== SLC4A4, Electrogenic sodium bicarbonate cotransporter 1, Homo sapiens ==

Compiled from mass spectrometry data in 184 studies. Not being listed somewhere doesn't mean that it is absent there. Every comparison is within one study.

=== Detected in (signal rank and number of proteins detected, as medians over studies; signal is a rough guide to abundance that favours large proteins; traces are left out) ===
- kidney cortex: #270 of 4600 (2 studies, 240 to 300)
- brainstem: #280 of 4000 (1 study)
- kidney tubulointerstitium: #360 of 6800 (1 study)
- cerebellum: #310 of 3700 (5 studies, 230 to 440)
- entorhinal cortex: #360 of 4800 (1 study)
- perirhinal cortex: #420 of 4900 (1 study)
- UMRC-2 cells: #300 of 2400 (1 study)
- CA1 region of hippocampus: #450 of 5300 (1 study)
- premotor cortex: #390 of 3700 (1 study)
- hippocampal graft (Homo sapiens with Mus musculus): #650 of 7600 (1 study)
- temporal cortex: #530 of 4800 (2 studies, 480 to 590)
- cerebellar cortex: #300 of 1500 (1 study)
- kidney: #420 of 2700 (10 studies, middle half 330 to 1000)
- medulla oblongata: #440 of 2900 (1 study)
- meningioma: #390 of 2100 (1 study)
- prefrontal cortex: #640 of 5000 (2 studies, 500 to 780)
- olfactory bulb: #500 of 3000 (2 studies, 250 to 750)
- substantia nigra: #580 of 3200 (4 studies, 300 to 1000)
- brain: #710 of 4700 (5 studies, 320 to 1600)
- exocrine pancreas: #800 of 5800 (2 studies, 550 to 1000)
- cerebral cortex: #780 of 5500 (5 studies, 590 to 950)
- Purkinje cells: #670 of 3400 (1 study)
- LGG275 astrocytoma cells: #860 of 5300 (1 study)
- hippocampus: #770 of 4100 (4 studies, 400 to 1500)
- parietal cortex: #730 of 3700 (1 study)
- high-grade glioma: #710 of 3500 (2 studies, 490 to 940)
- pancreas: #750 of 3600 (6 studies, 390 to 840)
- white matter: #780 of 3600 (3 studies, 740 to 1400)
- occipital cortex: #880 of 3800 (1 study)
- colon goblet cells: #1200 of 6800 (1 study)
- glioblastoma tumor: #830 of 3100 (1 study)
- dentate gyrus: #1100 of 4900 (1 study)
- amygdala: #640 of 1700 (1 study)
- frontal cortex: #940 of 3500 (6 studies, 500 to 2100)
- tubulointerstitium: #600 of 1300 (1 study)
- kidney tubules: #1200 of 5000 (1 study)
- temporal lobe: #1000 of 3800 (1 study)
- meninges: #900 of 2800 (2 studies, 750 to 1000)
- sensorimotor cortex: #980 of 3200 (1 study)
- trophectoderm stem cells: #970 of 3000 (1 study)
- exocrine pancreas parenchyma: #990 of 2500 (1 study)
- prostate cancer organoids: #1700 of 7100 (1 study)
- middle temporal gyrus: #1200 of 3200 (1 study)
- MRC-5 cells: #1700 of 5900 (1 study)
- motor cortex: #1300 of 3000 (1 study)
- SW1710 cells: #1200 of 2500 (1 study)
- medulloblastoma: #2100 of 8200 (1 study)
- medulloblastoma tumor: #2200 of 8300 (1 study)
- MRC-5 cells (Homo sapiens with Simian adenovirus Y25 with Severe acute respiratory syndrome coronavirus 2): #1800 of 5900 (1 study)
- dorsolateral prefrontal cortex: #1300 of 2800 (1 study)
- ARPE-19 cells: #2300 of 8300 (1 study)
- pancreatic cancer cells: #2000 of 6300 (1 study)
- urine: #1200 of 2300 (1 study)
- differentiated neural progenitor cells: #2000 of 5900 (1 study)
- LNCaP cells: #2100 of 6300 (5 studies, 550 to 4800)
- colon mucosa: #1600 of 3700 (4 studies, 420 to 2000)
- pancreatic islets: #1900 of 4700 (3 studies, 1900 to 2000)
- pancreatic stroma: #2000 of 5300 (1 study)
- intestinal epithelial cell monolayers: #2100 of 5500 (1 study)
- patient-derived glioblastoma cells: #1900 of 4100 (1 study)
- A-498 cells: #2200 of 5300 (2 studies)
- pancreatic tumor: #2700 of 8200 (2 studies, 2000 to 3500)
- intestinal organoid monolayers (Homo sapiens with microbial community): #2400 of 6300 (1 study)
- jejunal enterocytes: #2500 of 6200 (1 study)
- pancreatic duct-like organoids: #2300 of 5200 (2 studies, 1600 to 3100)
- cortical organoids: #2500 of 5500 (2 studies, 1300 to 3700)
- colon: #2300 of 4400 (4 studies, 1800 to 3500)
- proximal tubular epithelial cells: #2900 of 6400 (1 study)
- skin fibroblasts: #2600 of 4500 (1 study)
- diffuse intrinsic pontine glioma cells: #2600 of 4100 (1 study)
- iPSC-derived retinal pigment epithelium: #3500 of 7600 (1 study)
- honeycomb cyst airway: #2400 of 3500 (1 study)
- craniopharyngioma: #2500 of 3600 (1 study)
- liver: #2900 of 4900 (5 studies, 1600 to 3900)
- jejunal mucosa: #3500 of 6400 (1 study)
- VCaP cells: #3700 of 7100 (1 study)
- iPSC-derived cardioids: #3000 of 4600 (1 study)
- lentoid bodies: #4300 of 8700 (1 study)
- transplanted colon organoids: #3200 of 4700 (1 study)
- enteroids: #3700 of 6300 (1 study)
- iPSC-derived neural cells: #4300 of 8300 (1 study)
- RCC4 cells: #3900 of 6300 (1 study)
- colorectal tumor: #4900 of 10000 (1 study)
- colon organoids: #4200 of 7500 (1 study)
- renal proximal tubular epithelial cells (Homo sapiens with BK polyomavirus): #4400 of 7500 (1 study)
- Huh7 cells: #5100 of 9800 (3 studies, 4800 to 6900)
- renal proximal tubular epithelial cells: #4500 of 7500 (1 study)
- iPSC-derived cardiomyocytes: #4800 of 8600 (2 studies, 3100 to 6500)
- GSC456 glioblastoma stem cells: #4300 of 7000 (1 study)
- A549 cells: #4800 of 7900 (1 study)
- foreskin fibroblasts: #5300 of 9000 (1 study)
- cerebral organoids: #5100 of 7800 (1 study)
- valve interstitial cells: #5000 of 7600 (1 study)
- IMR-90 cells: #5000 of 7500 (1 study)
- lung: #5500 of 8800 (1 study)
- JJN-3 cells: #5500 of 8400 (1 study)
- MDA-MB-468 cells: #6200 of 11000 (1 study)
- LS180 cells: #6700 of 11000 (1 study)

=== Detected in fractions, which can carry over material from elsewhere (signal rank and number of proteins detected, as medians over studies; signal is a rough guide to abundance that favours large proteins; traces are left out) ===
- prefrontal cortex, large extracellular vesicles: #79 of 1100 (1 study)
- spinal cord, synaptoneurosomes: #180 of 5500 (1 study)
- angular gyrus, sarkosyl-insoluble fraction: #350 of 7500 (1 study)
- angular gyrus, Sarkosyl-soluble fraction: #260 of 4000 (1 study)
- trophectoderm stem cells, extracellular vesicles: #200 of 2300 (1 study)
- cerebral cortex, synaptoneurosomes: #420 of 5400 (1 study)
- trophectoderm stem cells, cell surface: #200 of 1000 (1 study)
- brain, extracellular vesicles: #400 of 2400 (2 studies, 390 to 410)
- T128 cells, cell surface: #480 of 2800 (1 study)
- kidney tubulointerstitium, cellular fraction: #440 of 2000 (1 study)
- glomerulus, cellular fraction: #520 of 2300 (1 study)
- pancreatic stellate cells, cell surface: #510 of 1800 (1 study)
- white matter, extracellular vesicles: #770 of 3500 (1 study)
- hippocampus, RIPA buffer extract: #1200 of 4200 (1 study)
- cerebral cortex, microvessels: #1600 of 6100 (1 study)

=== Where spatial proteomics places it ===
- plasma membrane: HFFF2 cells, fibroblasts

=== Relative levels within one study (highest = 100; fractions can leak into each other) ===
- prostate cancer cell lines 100, kidney cancer cell lines 61, pleura cancer cell lines 19, bone cancer cell lines 13, down to skin cancer cell lines 6
- SUP-B15 cells cell surface 100, REH cells cell surface 99
- KARPAS-45 cells 100, MOLT-16 cells 80, CCRF-HSB-2 cells 62, TALL-104 cells 60, down to NALM-6 cells 6
- fractions of trophectoderm stem cells: extracellular vesicles 100, nanovesicles 15, whole 12
- LNCaP cells 100, Jurkat cells 1, HepG2 cells 1, RKO cells 1, down to MCF7 cells 1

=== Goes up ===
- cortical organoids (IDMA medium) vs undifferentiated iPSCs, in 10-week cortical organoids differentiated from human induced pluripotent stem cells vs human induced pluripotent stem cells (UCLiOO017-A-1 line): quantified only in IDMA organoid (n=3)
- gefitinib-resistant HCC827/GR vs parental HCC827, in human HCC827 lung adenocarcinoma cells: 2.9x (n=3)
- PNPLA3-I148M vs wild-type PNPLA3, in human Hep3B hepatoma cells with endogenous PNPLA3 (HiBiT-tagged): 2.3x (n=8)
- PNPLA3-I148M vs wild-type PNPLA3, both treated with oleic acid for 16 h, in human Hep3B hepatoma cells with endogenous PNPLA3 (HiBiT-tagged): 2.8x (n=8)
- HNF4A DNA-binding domain deletion vs wild type, at day 16, in immature hepatocytes (day 16 of differentiation) derived from human embryonic stem cells: quantified only in Day 16 DBD mutant (n=4)
- Inflachromene (5 days) vs untreated, in proliferative early-passage human IMR90 lung fibroblasts: 1.5x (n=3)
- Ngn2-induced neurons (18 days) vs hiPSCs, in human hiPSC-derived Ngn2-induced neurons vs human hiPSCs: 47x (n=2)
- day 14 of neuronal induction vs undifferentiated iPSCs, in human iPSC-derived cells carrying doxycycline-inducible NGN2, cultured feeder-free: quantified only in Day 14 neurons (n=3)
- basal-out suspension culture vs Matrigel culture, both in differentiation medium for 6 days, in human jejunal enteroids derived from adult stem cells: 15x (n=4)
- apical-out suspension culture vs Matrigel culture, both in differentiation medium for 6 days, in human jejunal enteroids derived from adult stem cells: 27x (n=4)
- EZH2 inhibitor vs DMSO, in human OCI-Ly18 diffuse large B cell lymphoma cells: 1.7x (n=4)
- DOT1L inhibitor plus EZH2 inhibitor vs DMSO, in human OCI-Ly18 diffuse large B cell lymphoma cells: 2x (n=4)
- compound T (48 h) vs DMSO, in human PC3 cells: 1.7x (n=3)
- day 3 vs day 0 of neuronal induction, 2D culture, in human ReNcell neural stem cells differentiated into neurons: 2.4x (n=2)
- day 8 vs day 0 of neuronal induction, 2D culture, in human ReNcell neural stem cells differentiated into neurons: 5.2x (n=2)
- day 18 vs day 0 of neuronal induction, 2D culture, in human ReNcell neural stem cells differentiated into neurons: 7.6x (n=2)
- day 3 vs day 0 of neuronal induction, 3D culture, in human ReNcell neural stem cells differentiated into neurons: 3x (n=2); this study has 2 more such comparisons
- rosiglitazone vs DMSO (4 days), in in vitro differentiated human SGBS adipocytes: 2.6x (n=4)
- 10 µM TBBPS vs DMSO (4 days), in in vitro differentiated human SGBS adipocytes: 2.5x (n=4)
- 10 µM TCBPS vs DMSO (4 days), in in vitro differentiated human SGBS adipocytes: 2.2x (n=4)
- rosiglitazone vs DMSO (8 days), in in vitro differentiated human SGBS adipocytes: 3x (n=3); this study has 2 more such comparisons

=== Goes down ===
- alpha variant SARS-CoV-2 (7 days) vs not infected, in human Calu-3 lung adenocarcinoma cells: 1.3x (n=3)
- colon tumour vs non-tumour mucosa, in extracellular vesicles isolated from the interstitium of human colon tissue: 10x (n=10)
- primary colorectal carcinoma vs normal adjacent mucosa, in colon tissue of patients with metastatic colorectal cancer: 41x (n=4)
- colorectal cancer tumor vs adjacent normal tissue, in colon tissue from colorectal cancer patients: 4.9x (n=45)
- inflamed Crohn's disease vs non-IBD control, in colon mucosa from surgical resections of humans: 3x (n=8)
- neoplastic parenchyma vs histologically healthy acinar parenchyma, in microdissected parenchymal regions of pancreas from pancreatic ductal adenocarcinoma patients: 2.1x (n=9)
- hypoxia (1% O2, 1 week) vs normoxia (21% O2), in human HEK293 wild-type cells: 1.8x (n=3)
- chromophobe renal cell carcinoma tumour vs adjacent healthy kidney tissue, in adjacent non-tumour kidney tissue from patients with chromophobe renal cell carcinoma: quantified only in healthy kidney (n=10)
- diabetic kidney disease vs non-diseased kidney, in formalin-fixed paraffin-embedded kidney explant tissue from humans: 1.6x (n=5)
- hepatocellular carcinoma tumor vs adjacent non-tumor tissue, in liver tissue from patients with hepatocellular carcinoma: 2.7x (n=124)
- hepatocellular carcinoma tumor vs adjacent non-tumorous liver, in immune cell-depleted cell pellets (tumor, hepatocyte and stromal cells) from liver tissue of patients with hepatocellular carcinoma: 2.3x (n=29)
- 10 nM R1881 vs ethanol vehicle, in human LNCaP cells grown in charcoal-stripped serum medium: 3x (n=3)
- day 10 vs day 1 of differentiation, with IGF1, in primary human myotubes differentiated in culture from skeletal muscle myoblasts in serum-free medium: 1.9x (n=4)
- acinar cell carcinoma vs normal, in formalin-fixed paraffin-embedded pancreas tissue from people: 6.4x (n=9)
- pancreatoblastoma vs normal, in formalin-fixed paraffin-embedded pancreas tissue from people: 6.4x (n=9)
- day 59 duct-like organoids vs day 13 pancreatic progenitors, in pancreatic cells differentiated in vitro from human embryonic stem cell line HUES8: 2.3x (n=3)
- 48 h after enzymatic dissociation vs undissociated monolayer, in human induced pluripotent stem cell-derived retinal pigment epithelium monolayers: 1.3x (n=3)
- 10 µM TBBPA vs DMSO (8 days), in in vitro differentiated human SGBS adipocytes: 1.8x (n=4)
- 10 µM TCBPA vs DMSO (8 days), in in vitro differentiated human SGBS adipocytes: 1.9x (n=4)
- TBXT-inhibiting DARPin D4 vs control DARPin E3_5, both with non-targeting sgRNA, in human UM-Chor1 chordoma cells expressing Cas9: 1.7x (n=3)
- 1 nM R1881 for 14 h vs DMSO, in human VCaP prostate cancer cells after 2 days in hormone-deprived medium: 1.8x (n=3)

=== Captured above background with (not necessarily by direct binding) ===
- CD47 pull-down vs control vector, in anti-HA pull-downs from human glioblastoma cells: quantified only in CD47 full length (n=3)
- IQGAP3 promoter region 1 DNA pull-down vs control pull-down, in biotinylated DNA pull-downs from nuclear extracts of human glioblastoma stem cells: 6.1x (n=2)
- SLC4A4 pull-down vs GFP alone, in StrepTactin pull-downs from doxycycline-induced human HEK 293 cells overexpressing a Strep-HA-tagged bait: 3100x (n=2)
- biotinylated glycoproteins vs non-biotinylated background, parental cells, in cell surface of human 293T cells: 300x (n=4)
- biotinylated glycoproteins vs non-biotinylated background, TECPR2 mutant cells, in cell surface of human 293T cells: 470x (n=4)
- TYK2-TurboID vs TurboID-GFP-NES, no IFN-α2, in streptavidin pull-downs of biotinylated proteins from human MRC-5/hTERT lung fibroblasts expressing TurboID fusions: quantified only in TYK2 0 min (n=3)
- TYK2-TurboID vs TurboID-GFP-NES, both with IFN-α2 for 20 min, in streptavidin pull-downs of biotinylated proteins from human MRC-5/hTERT lung fibroblasts expressing TurboID fusions: quantified only in TYK2 20 min (n=3)
- Ac4GalNAz-labelled pull-down vs vehicle (DMSO) pull-down, in streptavidin pull-downs of newly synthesized extracellular matrix proteins from human NCI-H358 lung carcinoma cell tumoroids: quantified only in tumoroid Ac4GalNAz (n=4)
- endocytosed biotinylated capture vs control capture, hypoxia, in streptavidin pull-downs from patient-derived glioblastoma culture U3047MG: 27x (n=3)
- endocytosed biotinylated capture vs control capture, hypoxia, in streptavidin pull-downs from patient-derived glioblastoma culture U3017MG: 6.4x (n=3)
- endocytosed biotinylated capture vs control capture, normoxia, in streptavidin pull-downs from human U87MG glioma cells: quantified only in Endocytosed normoxia (n=3)
- endocytosed biotinylated capture vs control capture, hypoxia, in streptavidin pull-downs from human U87MG glioma cells: quantified only in Endocytosed hypoxia (n=3)

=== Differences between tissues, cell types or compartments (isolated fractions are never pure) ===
- primary adipocytes vs stromal vascular fraction, in Homo sapiens: 2x higher (n=7)
- density fraction 4 (endo-lysosomal-enriched EVs) vs fraction 1 (plasma membrane-enriched EVs), in extracellular vesicles isolated by density gradient from postmortem brain tissue of individuals with Alzheimer's disease: 1.8x higher (n=8)
- density fraction 8 vs fraction 1, in extracellular vesicles isolated by density gradient from postmortem brain tissue of individuals with Alzheimer's disease: 2.2x higher (n=5)
- isolated cerebral vessels vs bulk cortical tissue, in cortical brain tissue of healthy adult humans: 4.6x lower (n=4)
- 100,000 g pellet vs 10,000 g pellet, in extracellular vesicles from conditioned medium of human Jurkat cells: 1.9x higher (n=3)
- CD44-negative GLAST-negative oligodendrocyte-like cells vs CD44-positive GLAST-positive astrocyte-like cells, in sorted cells of the IDH1-mutant astrocytoma-derived line LGG275 after growth factor withdrawal: 11x lower (n=3)
- islets vs exocrine tissue, non-pregnant, in Homo sapiens: 4.8x lower (n=6)
- large EVs vs small EVs, both from non-demented controls, in Homo sapiens prefrontal cortex: 4.2x higher (n=3, technical repeats)
- extracellular vesicles vs whole cell lysate, in Homo sapiens trophectoderm stem cells: 9x higher (n=6)
- white matter vs cortex in control brain, in laser-microdissected formalin-fixed post-mortem human brain tissue: 4.1x lower (n=3)

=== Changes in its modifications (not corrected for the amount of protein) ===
- S1029 and/or S1034 phosphorylation (Q9Y6R1): DYRK1A(WT)-SFB overexpression vs parental, in human RPE-1 retinal pigment epithelial cells: 3x higher (n=4)
- S1069 phosphorylation (Q9Y6R1): DYRK1B-SFB overexpression (doxycycline, 36 h) vs DYRK1B control line, in human RPE1 epithelial cells: 2x higher (n=2)
- S1069 phosphorylation (Q9Y6R1): DYRK1A(WT)-SFB overexpression vs parental, in human RPE-1 retinal pigment epithelial cells: 4.4x higher (n=4)
- S1069 phosphorylation (Q9Y6R1): kinase-dead DYRK1A(K188R)-SFB vs wild-type DYRK1A-SFB overexpression, in human RPE-1 retinal pigment epithelial cells: 2.8x lower (n=4)
- S233 phosphorylation (Q9Y6R1): MRTX1257 (72 h) vs DMSO, in human NCI-H358 lung cancer cells: 4.8x higher (n=4)
- S245 phosphorylation (Q9Y6R1): DYRK1A(WT)-SFB overexpression vs parental, in human RPE-1 retinal pigment epithelial cells: 2.1x higher (n=4)
- S245 phosphorylation (Q9Y6R1): kinase-dead DYRK1A(K188R)-SFB vs wild-type DYRK1A-SFB overexpression, in human RPE-1 retinal pigment epithelial cells: 2x lower (n=4)
- S257 phosphorylation (Q9Y6R1): monkeypox virus infection (24 h) vs mock, in human foreskin fibroblast HFF-1 cells: 2x higher (n=5)
- S257 phosphorylation (Q9Y6R1): differentiated adipocytes (solvent) vs preadipocytes, in differentiated human SGBS adipocytes at day 12 vs human SGBS preadipocytes: 12x higher (n=4)
- S65 phosphorylation (Q9Y6R1): hydrocortisone (2.75 µM, 48 h) vs vehicle, in human H1944 lung adenocarcinoma cells grown after hormone deprivation: 2.6x lower (n=3)
- S65 and/or S68 phosphorylation (Q9Y6R1): 2 µM rosiglitazone vs solvent control, in differentiated human SGBS adipocytes at day 12: 14x higher (n=4)
- S65 and/or S68 phosphorylation (Q9Y6R1): differentiated adipocytes (solvent) vs preadipocytes, in differentiated human SGBS adipocytes at day 12 vs human SGBS preadipocytes: quantified only in solvent (n=4)
- S68 phosphorylation (Q9Y6R1): hydrocortisone (2.75 µM, 48 h) vs vehicle, in human H1944 lung adenocarcinoma cells grown after hormone deprivation: 2.9x lower (n=3)
- S86 phosphorylation (Q9Y6R1): 10% serum (10 min) vs untreated, in human cardiac myocytes (HCM) in culture: 7.1x higher (n=4)
- S86 phosphorylation (Q9Y6R1): doxycycline-induced KRAS G12D vs vehicle, in human iPSC-derived alveolar epithelial type 2 cells carrying doxycycline-inducible KRAS G12D: 1.4x higher (n=4)
- S86 phosphorylation (Q9Y6R1): 10% serum (10 min) vs untreated, in human ML-1 cells: 5.6x higher (n=4)
- T254 phosphorylation (Q9Y6R1): monkeypox virus infection (24 h) vs mock, in human foreskin fibroblast HFF-1 cells: 2.4x higher (n=5)